Os03g0298800, U2 small nuclear ribonucleoprotein B'', Oryza sativa

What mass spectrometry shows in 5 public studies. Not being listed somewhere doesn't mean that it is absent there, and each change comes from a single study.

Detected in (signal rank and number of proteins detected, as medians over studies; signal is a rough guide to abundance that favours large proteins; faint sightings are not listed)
- cultured cells; rank 1200 of 1900 (1 study)
- shoot (Oryza sativa with Rhizoctonia solani); rank 2000 of 4300 (1 study)
- shoot; rank 2000 of 4300 (1 study)
- seedling; rank 2300 of 4200 (1 study)
- leaf; rank 3200 of 6800 (2 studies, 2700 to 3700)

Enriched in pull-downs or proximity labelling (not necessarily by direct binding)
- pull-downs from native extracts of 2-week-old rice seedlings; pull-down from GPX1-overexpressing line vs wild type: 7x (n=3)